Title: Clostridioides difficile CD630_12160, Copper transporter

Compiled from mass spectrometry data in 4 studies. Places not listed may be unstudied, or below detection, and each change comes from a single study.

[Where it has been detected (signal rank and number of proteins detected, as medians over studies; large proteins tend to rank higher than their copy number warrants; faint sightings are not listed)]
- cultured cells  no. 680 of 1600 (3 studies, 590 to 730)
- cultured cells (Clostridioides difficile with Agathobacter rectalis)  no. 760 of 1700 (1 study)

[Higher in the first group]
- spores of Clostridioides difficile 630 vs vegetative cells of Clostridioides difficile 630 grown in culture; spores vs vegetative cells: 2.7-fold (n=3)